# V5IFH4, Putative heat shock protein 105 kDa in Ixodes ricinus

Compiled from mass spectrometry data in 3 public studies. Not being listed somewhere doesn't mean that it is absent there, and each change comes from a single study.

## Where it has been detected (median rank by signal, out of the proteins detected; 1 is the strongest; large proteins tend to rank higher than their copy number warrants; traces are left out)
midgut: rank 220 of 940 (2 studies, 180 to 270)
hemocytes: rank 150 of 220 (1 study)

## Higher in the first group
two days of feeding vs unfed — midgut of Ixodes ricinus nymphs — 5× (n=3)
fully fed vs unfed — midgut of Ixodes ricinus nymphs — 2.3× (n=3)
1 day of feeding vs unfed — midgut of adult female Ixodes ricinus ticks — 2.3× (n=3)
3 days of feeding vs unfed — midgut of adult female Ixodes ricinus ticks — 2.1× (n=3)
5 days of feeding vs unfed — midgut of adult female Ixodes ricinus ticks — 1.9× (n=3)

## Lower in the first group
4 days after detachment vs unfed — midgut of adult female Ixodes ricinus ticks — 3.9× (n=3)
6 days after detachment vs unfed — midgut of adult female Ixodes ricinus ticks — 5× (n=3)
11 days after detachment vs unfed — midgut of adult female Ixodes ricinus ticks — 2.4× (n=3)